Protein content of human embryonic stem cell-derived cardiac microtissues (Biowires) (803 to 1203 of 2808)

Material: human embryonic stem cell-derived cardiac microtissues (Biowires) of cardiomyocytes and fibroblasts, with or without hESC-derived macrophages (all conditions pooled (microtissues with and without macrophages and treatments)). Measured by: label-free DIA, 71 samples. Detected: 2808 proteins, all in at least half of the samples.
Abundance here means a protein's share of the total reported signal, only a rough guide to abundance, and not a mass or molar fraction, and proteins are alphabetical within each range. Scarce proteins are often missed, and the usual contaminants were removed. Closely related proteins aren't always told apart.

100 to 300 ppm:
AARS1 (Alanine--tRNA ligase, cytoplasmic) [P49588]; AARSD1 (Alanyl-tRNA editing protein Aarsd1) [Q9BTE6]; ACIN1 (Apoptotic chromatin condensation inducer in the nucleus) [Q9UKV3]; ACLY (ATP-citrate synthase) [P53396]; ACO1 (Cytoplasmic aconitate hydratase) [P21399]; ACOT13 (Acyl-coenzyme A thioesterase 13) [Q9NPJ3]; ACSF2 (Medium-chain acyl-CoA ligase ACSF2, mitochondrial) [Q96CM8]; ACTR3 (Actin-related protein 3) [P61158]; ADD3 (Gamma-adducin) [Q9UEY8]; ADSL (Adenylosuccinate lyase) [P30566]; AEBP1 (Adipocyte enhancer-binding protein 1) [Q8IUX7]; AGPS (Alkyldihydroxyacetonephosphate synthase, peroxisomal) [O00116]; AHNAK2 (Protein AHNAK2) [Q8IVF2]; AHSA1 (Activator of 90 kDa heat shock protein ATPase homolog 1) [O95433]; AIMP2 (Aminoacyl tRNA synthase complex-interacting multifunctional protein 2) [Q13155]; AK3 (GTP:AMP phosphotransferase AK3, mitochondrial) [Q9UIJ7]; AK4 (Adenylate kinase 4, mitochondrial) [P27144]; AKR1C1 (Aldo-keto reductase family 1 member C1) [Q04828]; ALDH18A1 (Delta-1-pyrroline-5-carboxylate synthase) [P54886]; AMT (Aminomethyltransferase, mitochondrial) [P48728]; ANK2 (Ankyrin-2) [Q01484]; ANK3 (Ankyrin-3) [Q12955]; ANPEP (Aminopeptidase N) [P15144]; ANXA3 (Annexin A3) [P12429].
AP2A2 (AP-2 complex subunit alpha-2) [O94973]; AP2M1 (AP-2 complex subunit mu) [Q96CW1]; APEH (Acylamino-acid-releasing enzyme) [P13798]; APEX1 (DNA repair nuclease/redox regulator APEX1) [P27695]; APMAP (Adipocyte plasma membrane-associated protein) [Q9HDC9]; ARHGEF2 (Rho guanine nucleotide exchange factor 2) [Q92974]; ARL3 (ADP-ribosylation factor-like protein 3) [P36405]; ARL8A (ADP-ribosylation factor-like protein 8A) [Q96BM9]; ARL8B (ADP-ribosylation factor-like protein 8B) [Q9NVJ2]; ARPC1A (Actin-related protein 2/3 complex subunit 1A) [Q92747]; ARPC5 (Actin-related protein 2/3 complex subunit 5) [O15511]; ARSA (Arylsulfatase A) [P15289]; ATAD3A (ATPase family AAA domain-containing protein 3A) [Q9NVI7]; ATP1A2 (Sodium/potassium-transporting ATPase subunit alpha-2) [P50993]; ATP2B4 (Plasma membrane calcium-transporting ATPase 4) [P23634]; ATP5MJ (ATP synthase F(0) complex subunit j, mitochondrial) [P56378]; ATP6V0D1 (V-type proton ATPase subunit d 1) [P61421]; ATP6V1B2 (V-type proton ATPase subunit B, brain isoform) [P21281]; ATPAF1 (ATP synthase mitochondrial F1 complex assembly factor 1) [Q5TC12]; BAG2 (BAG family molecular chaperone regulator 2) [O95816]; BCAT2 (Branched-chain-amino-acid aminotransferase, mitochondrial) [O15382]; BCKDHA (2-oxoisovalerate dehydrogenase subunit alpha, mitochondrial) [P12694]; BCKDHB (2-oxoisovalerate dehydrogenase subunit beta, mitochondrial) [P21953]; BDH1 (D-beta-hydroxybutyrate dehydrogenase, mitochondrial) [Q02338].
BLVRB (Flavin reductase (NADPH)) [P30043]; C4B (Complement C4-B) [P0C0L5]; CACNA2D1 (Voltage-dependent calcium channel subunit alpha-2/delta-1) [P54289]; CAND2 (Cullin-associated NEDD8-dissociated protein 2) [O75155]; CAPRIN1 (Caprin-1) [Q14444]; CAVIN3 (Caveolae-associated protein 3) [Q969G5]; CBX5 (Chromobox protein homolog 5) [P45973]; CCAR2 (Cell cycle and apoptosis regulator protein 2) [Q8N163]; CCDC141 (Coiled-coil domain-containing protein 141) [Q6ZP82]; CD276 (CD276 antigen) [Q5ZPR3]; CDIPT (CDP-diacylglycerol--inositol 3-phosphatidyltransferase) [O14735]; CFI (Complement factor I) [P05156]; CFL2 (Cofilin-2) [Q9Y281]; CISD2 (CDGSH iron-sulfur domain-containing protein 2) [Q8N5K1]; CLPTM1 (Putative lipid scramblase CLPTM1) [O96005]; CMPK1 (UMP-CMP kinase) [P30085]; CNDP2 (Cytosolic non-specific dipeptidase) [Q96KP4]; COASY (Bifunctional coenzyme A synthase) [Q13057]; COL14A1 (Collagen alpha-1(XIV) chain) [Q05707]; COL3A1 (Collagen alpha-1(III) chain) [P02461]; COLGALT1 (Procollagen galactosyltransferase 1) [Q8NBJ5]; COMT (Catechol O-methyltransferase) [P21964]; COPB2 (Coatomer subunit beta') [P35606]; COPG1 (Coatomer subunit gamma-1) [Q9Y678].
COQ8A (Atypical kinase COQ8A, mitochondrial) [Q8NI60]; CORO1C (Coronin-1C) [Q9ULV4]; COX6C (Cytochrome c oxidase subunit 6C) [P09669]; CPNE1 (Copine-1) [Q99829]; CPOX (Oxygen-dependent coproporphyrinogen-III oxidase, mitochondrial) [P36551]; CPSF6 (Cleavage and polyadenylation specificity factor subunit 6) [Q16630]; CPT1A (Carnitine O-palmitoyltransferase 1, liver isoform) [P50416]; CPT1B (Carnitine O-palmitoyltransferase 1, muscle isoform) [Q92523]; CPT2 (Carnitine O-palmitoyltransferase 2, mitochondrial) [P23786]; CRAT (Carnitine O-acetyltransferase) [P43155]; CRKL (Crk-like protein) [P46109]; CSK (Tyrosine-protein kinase CSK) [P41240]; CSNK2A1 (Casein kinase II subunit alpha) [P68400]; CTNNB1 (Catenin beta-1) [P35222]; CTPS1 (CTP synthase 1) [P17812]; CTTN (Src substrate cortactin) [Q14247]; CYB5R1 (NADH-cytochrome b5 reductase 1) [Q9UHQ9]; DARS2 (Aspartate--tRNA ligase, mitochondrial) [Q6PI48]; DAZAP1 (DAZ-associated protein 1) [Q96EP5]; DDB1 (DNA damage-binding protein 1) [Q16531]; DDX19A (ATP-dependent RNA helicase DDX19A) [Q9NUU7]; DDX46 (Probable ATP-dependent RNA helicase DDX46) [Q7L014]; DGLUCY (D-glutamate cyclase, mitochondrial) [Q7Z3D6]; DHX15 (ATP-dependent RNA helicase DHX15) [O43143].
DMD (Dystrophin) [P11532]; DNAJB11 (DnaJ homolog subfamily B member 11) [Q9UBS4]; DNM2 (Dynamin-2) [P50570]; DSG2 (Desmoglein-2) [Q14126]; DYNLL1 (Dynein light chain 1, cytoplasmic) [P63167]; DYNLRB1 (Dynein light chain roadblock-type 1) [Q9NP97]; DYSF (Dysferlin) [O75923]; EFTUD2 (116 kDa U5 small nuclear ribonucleoprotein component) [Q15029]; EHD1 (EH domain-containing protein 1) [Q9H4M9]; EHD2 (EH domain-containing protein 2) [Q9NZN4]; EHD4 (EH domain-containing protein 4) [Q9H223]; EIF2S3 (Eukaryotic translation initiation factor 2 subunit 3) [P41091]; EIF3B (Eukaryotic translation initiation factor 3 subunit B) [P55884]; EIF3D (Eukaryotic translation initiation factor 3 subunit D) [O15371]; EIF3E (Eukaryotic translation initiation factor 3 subunit E) [P60228]; EIF3F (Eukaryotic translation initiation factor 3 subunit F) [O00303]; EIF4A2 (Eukaryotic initiation factor 4A-II) [Q14240]; EIF4H (Eukaryotic translation initiation factor 4H) [Q15056]; EIF5 (Eukaryotic translation initiation factor 5) [P55010]; ELAVL1 (ELAV-like protein 1) [Q15717]; EMC1 (ER membrane protein complex subunit 1) [Q8N766]; EMILIN1 (EMILIN-1) [Q9Y6C2]; ENDOG (Endonuclease G, mitochondrial) [Q14249]; EPB41L3 (Band 4.1-like protein 3) [Q9Y2J2].
EPDR1 (Mammalian ependymin-related protein 1) [Q9UM22]; ERAP1 (Endoplasmic reticulum aminopeptidase 1) [Q9NZ08]; ERGIC1 (Endoplasmic reticulum-Golgi intermediate compartment protein 1) [Q969X5]; ERO1A (ERO1-like protein alpha) [Q96HE7]; ERP44 (Endoplasmic reticulum resident protein 44) [Q9BS26]; ESD (S-formylglutathione hydrolase) [P10768]; ESYT1 (Extended synaptotagmin-1) [Q9BSJ8]; ETF1 (Eukaryotic peptide chain release factor subunit 1) [P62495]; ETHE1 (Persulfide dioxygenase ETHE1, mitochondrial) [O95571]; F13A1 (Coagulation factor XIII A chain) [P00488]; FAHD2A (Oxaloacetate tautomerase FAHD2A, mitochondrial) [Q96GK7]; FARSA (Phenylalanine--tRNA ligase alpha subunit) [Q9Y285]; FASN (Fatty acid synthase) [P49327]; FECH (Ferrochelatase, mitochondrial) [P22830]; FILIP1 (Filamin-A-interacting protein 1) [Q7Z7B0]; FUS (RNA-binding protein FUS) [P35637]; G3BP1 (Ras GTPase-activating protein-binding protein 1) [Q13283]; G6PD (Glucose-6-phosphate 1-dehydrogenase) [P11413]; GAMT (Guanidinoacetate N-methyltransferase) [Q14353]; GART (Trifunctional purine biosynthetic protein adenosine-3) [P22102]; GCN1 (Stalled ribosome sensor GCN1) [Q92616]; GGH (Gamma-glutamyl hydrolase) [Q92820]; GGT5 (Glutathione hydrolase 5 proenzyme) [P36269]; GLG1 (Golgi apparatus protein 1) [Q92896].
GLRX3 (Glutaredoxin-3) [O76003]; GLS (Glutaminase kidney isoform, mitochondrial) [O94925]; GNAI3 (Guanine nucleotide-binding protein G(i) subunit alpha-3) [P08754]; GNS (N-acetylglucosamine-6-sulfatase) [P15586]; GPD2 (Glycerol-3-phosphate dehydrogenase, mitochondrial) [P43304]; GRHPR (Glyoxylate reductase/hydroxypyruvate reductase) [Q9UBQ7]; GSTM3 (Glutathione S-transferase Mu 3) [P21266]; GTPBP1 (GTP-binding protein 1) [O00178]; H3C1/H3-3A/H3-4/… (Histone H3.1) [P68431]; HDHD5 (Haloacid dehalogenase-like hydrolase domain-containing 5) [Q9BXW7]; HDLBP (Vigilin) [Q00341]; HEBP1 (Heme-binding protein 1) [Q9NRV9]; HEXB (Beta-hexosaminidase subunit beta) [P07686]; HINT1 (Adenosine 5'-monophosphoramidase HINT1) [P49773]; HK2 (Hexokinase-2) [P52789]; HMGB2 (High mobility group protein B2) [P26583]; HNRNPDL (Heterogeneous nuclear ribonucleoprotein D-like) [O14979]; HNRNPUL1 (Heterogeneous nuclear ribonucleoprotein U-like protein 1) [Q9BUJ2]; HP1BP3 (Heterochromatin protein 1-binding protein 3) [Q5SSJ5]; HSD17B8 ((3R)-3-hydroxyacyl-CoA dehydrogenase) [Q92506]; HSPB3 (Heat shock protein beta-3) [Q12988]; HSPH1 (Heat shock protein 105 kDa) [Q92598]; HTRA2 (Serine protease HTRA2, mitochondrial) [O43464]; IARS1 (Isoleucine--tRNA ligase, cytoplasmic) [P41252].
IGF2BP2 (Insulin-like growth factor 2 mRNA-binding protein 2) [Q9Y6M1]; IGFBP7 (Insulin-like growth factor-binding protein 7) [Q16270]; ILK (Scaffold protein ILK) [Q13418]; IQGAP2 (Ras GTPase-activating-like protein IQGAP2) [Q13576]; ITGA7 (Integrin alpha-7) [Q13683]; ITGAV (Integrin alpha-V) [P06756]; IVD (Isovaleryl-CoA dehydrogenase, mitochondrial) [P26440]; JPH2 (Junctophilin-2) [Q9BR39]; KGD4 (Alpha-ketoglutarate dehydrogenase component 4) [P82909]; KIF5B (Kinesin-1 heavy chain) [P33176]; KLC1 (Kinesin light chain 1) [Q07866]; KPNA1 (Importin subunit alpha-5) [P52294]; KPNA3 (Importin subunit alpha-4) [O00505]; KTN1 (Kinectin) [Q86UP2]; LAMA2 (Laminin subunit alpha-2) [P24043]; LAMA5 (Laminin subunit alpha-5) [O15230]; LAMTOR1 (Ragulator complex protein LAMTOR1) [Q6IAA8]; LAMTOR5 (Ragulator complex protein LAMTOR5) [O43504]; LANCL1 (Glutathione S-transferase LANCL1) [O43813]; LARS1 (Leucine--tRNA ligase, cytoplasmic) [Q9P2J5]; LRP1 (Prolow-density lipoprotein receptor-related protein 1) [Q07954]; LUM (Lumican) [P51884]; MAGED2 (Melanoma-associated antigen D2) [Q9UNF1]; MAP1B (Microtubule-associated protein 1B) [P46821].
MAP4 (Microtubule-associated protein 4) [P27816]; MAPK14 (Mitogen-activated protein kinase 14) [Q16539]; MAPRE1 (Microtubule-associated protein RP/EB family member 1) [Q15691]; MAT2A (S-adenosylmethionine synthase isoform type-2) [P31153]; MCM2 (DNA replication licensing factor MCM2) [P49736]; MCM3 (DNA replication licensing factor MCM3) [P25205]; MGST1 (Microsomal glutathione S-transferase 1) [P10620]; MMUT (Methylmalonyl-CoA mutase, mitochondrial) [P22033]; MOGS (Mannosyl-oligosaccharide glucosidase) [Q13724]; MRPL24 (Large ribosomal subunit protein uL24m) [Q96A35]; MRPL39 (Large ribosomal subunit protein mL39) [Q9NYK5]; MRPL46 (Large ribosomal subunit protein mL46) [Q9H2W6]; MRPL49 (Large ribosomal subunit protein mL49) [Q13405]; MRPL58 (Large ribosomal subunit protein mL62) [Q14197]; MRPS18B (Small ribosomal subunit protein mS40) [Q9Y676]; MRPS23 (Small ribosomal subunit protein mS23) [Q9Y3D9]; MRPS35 (Small ribosomal subunit protein mS35) [P82673]; MSH6 (DNA mismatch repair protein Msh6) [P52701]; MSI2 (RNA-binding protein Musashi homolog 2) [Q96DH6]; MSN (Moesin) [P26038]; MTCH1 (Mitochondrial carrier homolog 1) [Q9NZJ7]; MTPN (Myotrophin) [P58546]; MYL12B/MYL12A (Myosin regulatory light chain 12B) [O14950]; MYL9 (Myosin regulatory light polypeptide 9) [P24844].
MYLK3 (Myosin light chain kinase 3) [Q32MK0]; MYO18A (Unconventional myosin-XVIIIa) [Q92614]; NAMPT (Nicotinamide phosphoribosyltransferase) [P43490]; NAPA (Alpha-soluble NSF attachment protein) [P54920]; NASP (Nuclear autoantigenic sperm protein) [P49321]; NAXE (NAD(P)H-hydrate epimerase) [Q8NCW5]; NDUFA2 (NADH dehydrogenase [ubiquinone] 1 alpha subcomplex subunit 2) [O43678]; NDUFA6 (NADH dehydrogenase [ubiquinone] 1 alpha subcomplex subunit 6) [P56556]; NDUFB1 (NADH dehydrogenase [ubiquinone] 1 beta subcomplex subunit 1) [O75438]; NDUFB11 (NADH dehydrogenase [ubiquinone] 1 beta subcomplex subunit 11, mitochondrial) [Q9NX14]; NDUFB7 (NADH dehydrogenase [ubiquinone] 1 beta subcomplex subunit 7) [P17568]; NDUFB9 (NADH dehydrogenase [ubiquinone] 1 beta subcomplex subunit 9) [Q9Y6M9]; NEDD8 (Ubiquitin-like protein NEDD8) [Q15843]; NEXN (Nexilin) [Q0ZGT2]; NOMO3/NOMO1/NOMO2 (BOS complex subunit NOMO3) [P69849]; NPC2 (NPC intracellular cholesterol transporter 2) [P61916]; NPTN (Neuroplastin) [Q9Y639]; NSF (Vesicle-fusing ATPase) [P46459]; NSFL1C (NSFL1 cofactor p47) [Q9UNZ2]; NUDT4 (Diphosphoinositol polyphosphate phosphohydrolase 2) [Q9NZJ9]; NUDT5 (ADP-sugar pyrophosphatase) [Q9UKK9]; NUP210 (Nuclear pore membrane glycoprotein 210) [Q8TEM1]; NUP88 (Nuclear pore complex protein Nup88) [Q99567]; NUP93 (Nuclear pore complex protein Nup93) [Q8N1F7].
NUTF2 (Nuclear transport factor 2) [P61970]; OBSL1 (Obscurin-like protein 1) [O75147]; OLA1 (Obg-like ATPase 1) [Q9NTK5]; OSBP (Oxysterol-binding protein 1) [P22059]; OTUB1 (Ubiquitin thioesterase OTUB1) [Q96FW1]; OXSR1 (Serine/threonine-protein kinase OSR1) [O95747]; PABPC4 (Polyadenylate-binding protein 4) [Q13310]; PAFAH1B3 (Platelet-activating factor acetylhydrolase IB subunit alpha1) [Q15102]; PALM2AKAP2 (PALM2-AKAP2 fusion protein) [Q9Y2D5]; PARP1 (Poly [ADP-ribose] polymerase 1) [P09874]; PCNA (Proliferating cell nuclear antigen) [P12004]; PDCD5 (Programmed cell death protein 5) [O14737]; PDK3 ([Pyruvate dehydrogenase (acetyl-transferring)] kinase isozyme 3, mitochondrial) [Q15120]; PEA15 (Astrocytic phosphoprotein PEA-15) [Q15121]; PEF1 (Peflin) [Q9UBV8]; PFAS (Phosphoribosylformylglycinamidine synthase) [O15067]; PFN2 (Profilin-2) [P35080]; PGLS (6-phosphogluconolactonase) [O95336]; PGRMC1 (Membrane-associated progesterone receptor component 1) [O00264]; PHKB (Phosphorylase b kinase regulatory subunit beta) [Q93100]; PI16 (Peptidase inhibitor 16) [Q6UXB8]; PIGK (GPI-anchor transamidase) [Q92643]; PIN1 (Peptidyl-prolyl cis-trans isomerase NIMA-interacting 1) [Q13526]; PLAA (Phospholipase A-2-activating protein) [Q9Y263].
PLGRKT (Plasminogen receptor (KT)) [Q9HBL7]; PLOD1 (Procollagen-lysine,2-oxoglutarate 5-dioxygenase 1) [Q02809]; PLOD3 (Multifunctional procollagen lysine hydroxylase and glycosyltransferase LH3) [O60568]; POLDIP2 (Polymerase delta-interacting protein 2) [Q9Y2S7]; POPDC1 (Popeye domain-containing protein 1) [Q8NE79]; PPIF (Peptidyl-prolyl cis-trans isomerase F, mitochondrial) [P30405]; PPP1R12A (Protein phosphatase 1 regulatory subunit 12A) [O14974]; PREP (Prolyl endopeptidase) [P48147]; PRKACA (cAMP-dependent protein kinase catalytic subunit alpha) [P17612]; PRKAR2B (cAMP-dependent protein kinase type II-beta regulatory subunit) [P31323]; PRKCSH (Glucosidase 2 subunit beta) [P14314]; PRMT1 (Protein arginine N-methyltransferase 1) [Q99873]; PRPF8 (Pre-mRNA-processing-splicing factor 8) [Q6P2Q9]; PRPS1 (Ribose-phosphate pyrophosphokinase 1) [P60891]; PRPSAP2 (Phosphoribosyl pyrophosphate synthase-associated protein 2) [O60256]; PRXL2A (Peroxiredoxin-like 2A) [Q9BRX8]; PSMA3 (Proteasome subunit alpha type-3) [P25788]; PSMB1 (Proteasome subunit beta type-1) [P20618]; PSMB2 (Proteasome subunit beta type-2) [P49721]; PSMB3 (Proteasome subunit beta type-3) [P49720]; PSMB6 (Proteasome subunit beta type-6) [P28072]; PSMC1 (26S proteasome regulatory subunit 4) [P62191]; PSMC2 (26S proteasome regulatory subunit 7) [P35998]; PSMC4 (26S proteasome regulatory subunit 6B) [P43686].
PSMC5 (26S proteasome regulatory subunit 8) [P62195]; PSMD1 (26S proteasome non-ATPase regulatory subunit 1) [Q99460]; PSMD10 (26S proteasome non-ATPase regulatory subunit 10) [O75832]; PSMD11 (26S proteasome non-ATPase regulatory subunit 11) [O00231]; PSMD12 (26S proteasome non-ATPase regulatory subunit 12) [O00232]; PSMD13 (26S proteasome non-ATPase regulatory subunit 13) [Q9UNM6]; PSMD6 (26S proteasome non-ATPase regulatory subunit 6) [Q15008]; PSME2 (Proteasome activator complex subunit 2) [Q9UL46]; PSPC1 (Paraspeckle component 1) [Q8WXF1]; PTBP1 (Polypyrimidine tract-binding protein 1) [P26599]; PTGIS (Prostacyclin synthase) [Q16647]; PUF60 (Poly(U)-binding-splicing factor PUF60) [Q9UHX1]; QARS1 (Glutamine--tRNA ligase) [P47897]; QDPR (Dihydropteridine reductase) [P09417]; RAB14 (Ras-related protein Rab-14) [P61106]; RAB8A (Ras-related protein Rab-8A) [P61006]; RAC1 (Ras-related C3 botulinum toxin substrate 1) [P63000]; RAD23B (UV excision repair protein RAD23 homolog B) [P54727]; RALA (Ras-related protein Ral-A) [P11233]; RALY (RNA-binding protein Raly) [Q9UKM9]; RBBP7 (Histone-binding protein RBBP7) [Q16576]; RBM39 (RNA-binding protein 39) [Q14498]; RCN1 (Reticulocalbin-1) [Q15293]; RHOT1 (Mitochondrial Rho GTPase 1) [Q8IXI2].
RMDN1 (Regulator of microtubule dynamics protein 1) [Q96DB5]; RPA1 (Replication protein A 70 kDa DNA-binding subunit) [P27694]; RPA3 (Replication protein A 14 kDa subunit) [P35244]; RPL32 (Large ribosomal subunit protein eL32) [P62910]; RPS26 (Small ribosomal subunit protein eS26) [P62854]; RRAS (Ras-related protein R-Ras) [P10301]; RTCB (RNA-splicing ligase RtcB homolog) [Q9Y3I0]; S100A10 (Protein S100-A10) [P60903]; S100A16 (Protein S100-A16) [Q96FQ6]; SARS2 (Serine--tRNA ligase, mitochondrial) [Q9NP81]; SBF1 (Myotubularin-related protein 5) [O95248]; SCP2 (Sterol carrier protein 2) [P22307]; SCRN1 (Secernin-1) [Q12765]; SCRN2 (Secernin-2) [Q96FV2]; SEC11A (Signal peptidase complex catalytic subunit SEC11A) [P67812]; SEC23IP (SEC23-interacting protein) [Q9Y6Y8]; SELL (L-selectin) [P14151]; SEPHS1 (Selenide, water dikinase 1) [P49903]; SEPTIN7 (Septin-7) [Q16181]; SEPTIN9 (Septin-9) [Q9UHD8]; SERPINA3 (Alpha-1-antichymotrypsin) [P01011]; SERPINA6 (Corticosteroid-binding globulin) [P08185]; SERPINB1 (Leukocyte elastase inhibitor) [P30740]; SF1 (Splicing factor 1) [Q15637].
SFXN3 (Sideroflexin-3) [Q9BWM7]; SLC25A20 (Mitochondrial carnitine/acylcarnitine carrier protein) [O43772]; SLC25A24 (Mitochondrial adenyl nucleotide antiporter SLC25A24) [Q6NUK1]; SLK (STE20-like serine/threonine-protein kinase) [Q9H2G2]; SNRNP70 (U1 small nuclear ribonucleoprotein 70 kDa) [P08621]; SNRPA1 (U2 small nuclear ribonucleoprotein A') [P09661]; SNRPD1 (Small nuclear ribonucleoprotein Sm D1) [P62314]; SNRPD2 (Small nuclear ribonucleoprotein Sm D2) [P62316]; SNRPE (Small nuclear ribonucleoprotein E) [P62304]; SQOR (Sulfide:quinone oxidoreductase, mitochondrial) [Q9Y6N5]; SRI (Sorcin) [P30626]; SRL (Sarcalumenin) [Q86TD4]; SRP9 (Signal recognition particle 9 kDa protein) [P49458]; STMN1 (Stathmin) [P16949]; STRAP (Serine-threonine kinase receptor-associated protein) [Q9Y3F4]; STT3A (Dolichyl-diphosphooligosaccharide--protein glycosyltransferase subunit STT3A) [P46977]; STT3B (Dolichyl-diphosphooligosaccharide--protein glycosyltransferase subunit STT3B) [Q8TCJ2]; SUB1 (Activated RNA polymerase II transcriptional coactivator p15) [P53999]; SUCLG2 (Succinate--CoA ligase [GDP-forming] subunit beta, mitochondrial) [Q96I99]; SVIL (Supervillin) [O95425]; SYNJ2BP (Synaptojanin-2-binding protein) [P57105]; TALDO1 (Transaldolase) [P37837]; TBRG4 (FAST kinase domain-containing protein 4) [Q969Z0]; TGFBI (Transforming growth factor-beta-induced protein ig-h3) [Q15582].
THBS2 (Thrombospondin-2) [P35442]; TIMM44 (Mitochondrial import inner membrane translocase subunit TIM44) [O43615]; TINAGL1 (Tubulointerstitial nephritis antigen-like) [Q9GZM7]; TM9SF3 (Transmembrane 9 superfamily member 3) [Q9HD45]; TMED2 (Transmembrane emp24 domain-containing protein 2) [Q15363]; TMED4 (Transmembrane emp24 domain-containing protein 4) [Q7Z7H5]; TMOD1 (Tropomodulin-1) [P28289]; TMPO (Lamina-associated polypeptide 2, isoforms beta/gamma) [P42167]; TMX3 (Protein disulfide-isomerase TMX3) [Q96JJ7]; TNNC1 (Troponin C, slow skeletal and cardiac muscles) [P63316]; TNPO1 (Transportin-1) [Q92973]; TOLLIP (Toll-interacting protein) [Q9H0E2]; TOMM40 (Mitochondrial import receptor subunit TOM40 homolog) [O96008]; TOMM70 (Mitochondrial import receptor subunit TOM70) [O94826]; TOP2B (DNA topoisomerase 2-beta) [Q02880]; TP53BP1 (TP53-binding protein 1) [Q12888]; TPD52L2 (Tumor protein D54) [O43399]; TPP1 (Tripeptidyl-peptidase 1) [O14773]; TRA2A (Transformer-2 protein homolog alpha) [Q13595]; TRIM72 (Tripartite motif-containing protein 72) [Q6ZMU5]; TRMT10C (tRNA methyltransferase 10 homolog C) [Q7L0Y3]; TST (Thiosulfate sulfurtransferase) [Q16762]; TUBB3 (Tubulin beta-3 chain) [Q13509]; TXNDC17 (Thioredoxin domain-containing protein 17) [Q9BRA2].
TXNL1 (Thioredoxin-like protein 1) [O43396]; U2AF2 (Splicing factor U2AF 65 kDa subunit) [P26368]; UBA3 (NEDD8-activating enzyme E1 catalytic subunit) [Q8TBC4]; UBE2L3 (Ubiquitin-conjugating enzyme E2 L3) [P68036]; UBE2M (NEDD8-conjugating enzyme Ubc12) [P61081]; UBE2N (Ubiquitin-conjugating enzyme E2 N) [P61088]; UCHL3 (Ubiquitin carboxyl-terminal hydrolase isozyme L3) [P15374]; VARS1 (Valine--tRNA ligase) [P26640]; VASN (Vasorin) [Q6EMK4]; VNN1 (Pantetheinase) [O95497]; VPS16 (Vacuolar protein sorting-associated protein 16 homolog) [Q9H269]; VPS26A (Vacuolar protein sorting-associated protein 26A) [O75436]; VPS29 (Vacuolar protein sorting-associated protein 29) [Q9UBQ0]; VPS35 (Vacuolar protein sorting-associated protein 35) [Q96QK1]; VPS4A (Vacuolar protein sorting-associated protein 4A) [Q9UN37]; WARS1 (Tryptophan--tRNA ligase, cytoplasmic) [P23381]; XPNPEP1 (Xaa-Pro aminopeptidase 1) [Q9NQW7].